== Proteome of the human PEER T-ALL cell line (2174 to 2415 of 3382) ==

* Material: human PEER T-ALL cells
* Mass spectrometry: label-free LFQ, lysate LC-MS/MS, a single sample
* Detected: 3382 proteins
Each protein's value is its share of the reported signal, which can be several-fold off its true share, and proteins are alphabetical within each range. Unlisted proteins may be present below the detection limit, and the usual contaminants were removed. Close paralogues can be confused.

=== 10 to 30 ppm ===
* ATP-binding cassette sub-family F member 3 (ABCF3)
* Beta-centractin (ACTR1B)
* Gamma-adducin (ADD3)
* Adenylate kinase isoenzyme 6 (AK6)
* A-kinase anchor protein 8 (AKAP8)
* A-kinase anchor protein 8-like (AKAP8L)
* Delta-1-pyrroline-5-carboxylate dehydrogenase, mitochondrial (ALDH4A1)
* Fructose-bisphosphate aldolase C (ALDOC)
* AMP deaminase 2 (AMPD2)
* Rabankyrin-5 (ANKFY1)
* AP-2 complex subunit sigma (AP2S1)
* Amyloid beta A4 precursor protein-binding family B member 1-interacting protein (APBB1IP)
* Rho GTPase-activating protein 45 (ARHGAP45)
* Armadillo repeat-containing protein 6 (ARMC6)
* Actin-related protein 2/3 complex subunit 5-like protein (ARPC5L)
* Endoplasmic reticulum transmembrane helix translocase (ATP13A1)
* V-type proton ATPase subunit C 1 (ATP6V1C1)
* V-type proton ATPase subunit H (ATP6V1H)
* Aurora kinase B (AURKB)
* B-cell CLL/lymphoma 7 protein family member A (BCL7A/BCL7B)
* D-beta-hydroxybutyrate dehydrogenase, mitochondrial (BDH1)
* Bromodomain-containing protein 3 (BRD3/BRDT)
* Bromodomain-containing protein 4 (BRD4)
* Protein BRICK1 (BRK1)
* Capping protein, Arp2/3 and myosin-I linker protein 2 (CARMIL2)
* Caspase-6 (CASP6)
* Coiled-coil domain-containing protein 12 (CCDC12)
* Coiled-coil domain-containing protein 43 (CCDC43)
* Coiled-coil domain-containing protein 86 (CCDC86)
* T-cell surface glycoprotein CD3 gamma chain (CD3G)
* CCAAT/enhancer-binding protein zeta (CEBPZ)
* Chitinase-3-like protein 2 (CHI3L2)
* Mitochondrial disaggregase (CLPB)
* Putative lipid scramblase CLPTM1 (CLPTM1)
* Carboxymethylenebutenolidase homolog (CMBL)
* CCR4-NOT transcription complex subunit 9 (CNOT9)
* Bifunctional coenzyme A synthase (COASY)
* Probable serine carboxypeptidase CPVL (CPVL)
* Casein kinase I isoform alpha (CSNK1A1/CSNK1A1L)
* CTD small phosphatase-like protein 2 (CTDSPL2)
* Lysosomal protective protein (CTSA)
* Copper homeostasis protein cutC homolog (CUTC)
* Spliceosome-associated protein CWC15 homolog (CWC15)
* Death domain-associated protein 6 (DAXX)
* DDRGK domain-containing protein 1 (DDRGK1)
* Probable ATP-dependent RNA helicase DDX56 (DDX56)
* Delta(24)-sterol reductase (DHCR24)
* 7-dehydrocholesterol reductase (DHCR7)
* Pre-mRNA-splicing factor ATP-dependent RNA helicase PRP16 (DHX38)
* ATP-dependent RNA helicase DHX8 (DHX8)
* Dynein axonemal assembly factor 10 (DNAAF10)
* DnaJ homolog subfamily C member 11 (DNAJC11)
* Dolichol-phosphate mannosyltransferase subunit 1 (DPM1)
* Protein Dr1 (DR1)
* E3 ubiquitin-protein ligase DTX3L (DTX3L)
* Dynein light chain Tctex-type 1 (DYNLT1)
* Selenocysteine-specific elongation factor (EEFSEC)
* Elongator complex protein 2 (ELP2)
* Epoxide hydrolase 1 (EPHX1)
* Epidermal growth factor receptor substrate 15 (EPS15)
* Epidermal growth factor receptor substrate 15-like 1 (EPS15L1)
* Exocyst complex component 4 (EXOC4)
* Exocyst complex component 5 (EXOC5)
* Exocyst complex component 7 (EXOC7)
* Exosome complex component RRP40 (EXOSC3)
* Exosome complex component RRP41 (EXOSC4)
* FHF complex subunit HOOK interacting protein 2A (FHIP2A)
* Peptidyl-prolyl cis-trans isomerase FKBP11 (FKBP11)
* Protein farnesyltransferase subunit beta (FNTB)
* GA-binding protein subunit beta-1 (GABPB1)
* N-acetylgalactosaminyltransferase 7 (GALNT7)
* GTP cyclohydrolase 1 feedback regulatory protein (GCHFR)
* GDP-L-fucose synthase (GFUS)
* DNA replication complex GINS protein PSF1 (GINS1)
* DNA replication complex GINS protein PSF3 (GINS3)
* DNA replication complex GINS protein SLD5 (GINS4)
* Ganglioside GM2 activator (GM2A)
* Glia maturation factor beta (GMFB)
* Guanine nucleotide-binding protein subunit beta-4 (GNB4)
* N-acetylglucosamine-6-sulfatase (GNS)
* G-patch domain and KOW motifs-containing protein (GPKOW)
* General transcription factor 3C polypeptide 1 (GTF3C1)
* Beta-hexosaminidase subunit alpha (HEXA)
* Hepatocyte growth factor-regulated tyrosine kinase substrate (HGS)
* Protein Hikeshi (HIKESHI)
* Helicase-like transcription factor (HLTF)
* Porphobilinogen deaminase (HMBS)
* Hydroxymethylglutaryl-CoA lyase, mitochondrial (HMGCL)
* Heparan sulfate 2-O-sulfotransferase 1 (HS2ST1)
* Zinc finger protein Helios (IKZF2/IKZF4)
* Importin-11 (IPO11)
* Interferon regulatory factor 3 (IRF3)
* Isochorismatase domain-containing protein 2 (ISOC2)
* Influenza virus NS1A-binding protein (IVNS1ABP)
* Histone acetyltransferase KAT7 (KAT7)
* Lysosome-associated membrane glycoprotein 2 (LAMP2)
* Leucine--tRNA ligase, mitochondrial (LARS2)
* Ribosomal biogenesis protein LAS1L (LAS1L)
* Galectin-3-binding protein (LGALS3BP)
* Protein lin-7 homolog C (LIN7C/LIN7A/LIN7B)
* Lipopolysaccharide-responsive and beige-like anchor protein (LRBA)
* Mitotic spindle assembly checkpoint protein MAD2A (MAD2L1)
* Lysosomal alpha-mannosidase (MAN2B1)
* Beta-mannosidase (MANBA)
* Dual specificity mitogen-activated protein kinase kinase 6 (MAP2K6)
* MAP kinase-activated protein kinase 3 (MAPKAPK3/TSSK3/PRKY/…)
* Methyl-CpG-binding domain protein 3 (MBD3)
* Mapk-regulated corepressor-interacting protein 1 (MCRIP1)
* Lactadherin (MFGE8)
* Methylmalonyl-CoA mutase, mitochondrial (MMUT)
* MOB-like protein phocein (MOB4)
* Mannose-P-dolichol utilization defect 1 protein (MPDU1)
* U3 small nucleolar ribonucleoprotein protein MPP10 (MPHOSPH10)
* Large ribosomal subunit protein uL3m (MRPL3)
* Large ribosomal subunit protein mL45 (MRPL45)
* Small ribosomal subunit protein mS25 (MRPS25)
* Small ribosomal subunit protein mS35 (MRPS35)
* Small ribosomal subunit protein uS9m (MRPS9)
* ATP synthase F(0) complex subunit 8 (MT-ATP8)
* Metaxin-1 (MTX1)
* Metaxin-2 (MTX2)
* Diphosphomevalonate decarboxylase (MVD)
* Myelin expression factor 2 (MYEF2)
* Gamma-soluble NSF attachment protein (NAPG)
* Condensin-2 complex subunit D3 (NCAPD3)
* NADH dehydrogenase [ubiquinone] iron-sulfur protein 6, mitochondrial (NDUFS6)
* Adaptin ear-binding coat-associated protein 2 (NECAP2)
* Nexilin (NEXN)
* Nuclear transcription factor Y subunit gamma (NFYC)
* Protein Niban 1 (NIBAN1)
* Neurolysin, mitochondrial (NLN)
* Nucleoside diphosphate kinase homolog 7 (NME7)
* Nucleolar protein 11 (NOL11)
* Neuroplastin (NPTN)
* Cytosolic purine 5'-nucleotidase (NT5C2)
* N-terminal Xaa-Pro-Lys N-methyltransferase 1 (NTMT1)
* Cytosolic Fe-S cluster assembly factor NUBP1 (NUBP1/ADGB)
* Nucleoporin p58/p45 (NUP58)
* Nucleolar and spindle-associated protein 1 (NUSAP1)
* OCIA domain-containing protein 1 (OCIAD1)
* Prolyl 3-hydroxylase 1 (P3H1)
* Gamma-parvin (PARVG)
* Propionyl-CoA carboxylase alpha chain, mitochondrial (PCCA)
* Programmed cell death protein 4 (PDCD4)
* Protein disulfide-isomerase A5 (PDIA5)
* Pyruvate dehydrogenase phosphatase regulatory subunit, mitochondrial (PDPR)
* Pyridoxal-dependent decarboxylase domain-containing protein 1 (PDXDC1/PDXDC2P)
* Chronophin (PDXP)
* Peroxisomal targeting signal 1 receptor (PEX5)
* PHD finger protein 14 (PHF14)
* PIH1 domain-containing protein 1 (PIH1D1)
* Phosphoinositide 3-kinase regulatory subunit 4 (PIK3R4)
* GDP-fucose protein O-fucosyltransferase 1 (POFUT1)
* DNA polymerase epsilon subunit 3 (POLE3)
* DNA-directed RNA polymerase II subunit RPB7 (POLR2G)
* DNA-directed RNA polymerase II subunit RPB9 (POLR2I)
* POU domain, class 2, transcription factor 1 (POU2F1/POU2F2/POU2F3)
* Serine/threonine-protein phosphatase 6 regulatory subunit 3 (PPP6R3)
* 5'-AMP-activated protein kinase catalytic subunit alpha-1 (PRKAA1)
* 5'-AMP-activated protein kinase subunit gamma-1 (PRKAG1)
* Phosphoserine phosphatase (PSPH)
* Phosphatidylserine synthase 1 (PTDSS1)
* Inactive tyrosine-protein kinase 7 (PTK7)
* Transcriptional activator protein Pur-alpha (PURA)
* Pseudouridylate synthase 7 homolog (PUS7)
* KH domain-containing RNA-binding protein QKI (QKI)
* Queuine tRNA-ribosyltransferase catalytic subunit 1 (QTRT1)
* Queuine tRNA-ribosyltransferase accessory subunit 2 (QTRT2)
* E3 ubiquitin-protein ligase RAD18 (RAD18)
* Ras-related protein Rap-2b (RAP2B/RAP2A)
* Retinoblastoma-binding protein 5 (RBBP5)
* RNA-binding protein 27 (RBM27)
* Radixin (RDX)
* RalBP1-associated Eps domain-containing protein 1 (REPS1/REPS2)
* Protein RER1 (RER1)
* Mitochondrial Rho GTPase 2 (RHOT2)
* Receptor-interacting serine/threonine-protein kinase 1 (RIPK1)
* Ribosomal RNA-processing protein 7 homolog A (RRP7A/RRP7BP)
* Lysine-specific demethylase 9 (RSBN1)
* Arginine/serine-rich coiled-coil protein 2 (RSRC2)
* RUN and FYVE domain-containing protein 1 (RUFY1/RUFY2)
* Protein SAAL1 (SAAL1)
* SAP30-binding protein (SAP30BP)
* Secernin-2 (SCRN2)
* N-terminal kinase-like protein (SCYL1)
* Protein transport protein Sec24D (SEC24D)
* Selenide, water dikinase 2 (SEPHS2)
* Actin-histidine N-methyltransferase (SETD3)
* SH3 domain-binding protein 1 (SH3BP1)
* Signaling threshold-regulating transmembrane adapter 1 (SIT1)
* Neutral amino acid transporter A (SLC1A4)
* Tricarboxylate transport protein, mitochondrial (SLC25A1)
* Protein-lysine N-trimethyltransferase SMYD5 (SMYD5)
* Synaptosomal-associated protein 29 (SNAP29)
* U4/U6.U5 small nuclear ribonucleoprotein 27 kDa protein (SNRNP27)
* Sorting nexin-12 (SNX12)
* Sorting nexin-27 (SNX27)
* Signal peptidase complex subunit 3 (SPCS3)
* Signal recognition particle receptor subunit alpha (SRPRA)
* Serine/threonine-protein kinase 24 (STK24)
* Striatin (STRN)
* E3 ubiquitin-protein ligase CHIP (STUB1)
* Transcription elongation factor SPT4 (SUPT4H1)
* Antigen peptide transporter 1 (TAP1)
* Transducin beta-like protein 2 (TBL2)
* Transcription factor 12 (TCF12/TCF4)
* Ribosome quality control complex subunit TCF25 (TCF25)
* Telomere length regulation protein TEL2 homolog (TELO2)
* THO complex subunit 1 (THOC1)
* THO complex subunit 3 (THOC3)
* Mitochondrial import inner membrane translocase subunit Tim23 (TIMM23/TIMM23B)
* Mitochondrial import inner membrane translocase subunit Tim8 A (TIMM8A)
* Transmembrane protein 43 (TMEM43)
* Transcription intermediary factor 1-alpha (TRIM24)
* Thyroid receptor-interacting protein 6 (TRIP6)
* Transformation/transcription domain-associated protein (TRRAP)
* Tumor susceptibility gene 101 protein (TSG101)
* Thiosulfate:glutathione sulfurtransferase (TSTD1)
* Tetratricopeptide repeat protein 9C (TTC9C)
* Gamma-taxilin (TXLNG)
* Thioredoxin, mitochondrial (TXN2)
* Thioredoxin domain-containing protein 9 (TXNDC9)
* UBX domain-containing protein 4 (UBXN4)
* Uracil-DNA glycosylase (UNG)
* Regulator of nonsense transcripts 2 (UPF2)
* Ubiquitin carboxyl-terminal hydrolase 4 (USP4)
* U3 small nucleolar RNA-associated protein 14 homolog A (UTP14A/UTP14C)
* U3 small nucleolar RNA-associated protein 15 homolog (UTP15)
* U3 small nucleolar RNA-associated protein 4 homolog (UTP4)
* Vesicle-associated membrane protein-associated protein B/C (VAPB)
* Vacuolar protein sorting-associated protein 33A (VPS33A)
* Wings apart-like protein homolog (WAPL)
* WD repeat-containing protein 26 (WDR26)
* WD repeat-containing protein 48 (WDR48)
* tRNA (34-2'-O)-methyltransferase regulator WDR6 (WDR6)
* WD repeat-containing protein 76 (WDR76)
* ATPase WRNIP1 (WRNIP1)
* YTH domain-containing protein 1 (YTHDC1)
* YTH domain-containing family protein 1 (YTHDF1)
* Zinc finger CCHC domain-containing protein 3 (ZCCHC3)
* Zinc finger protein 428 (ZNF428)
* Protein ZNRD2 (ZNRD2)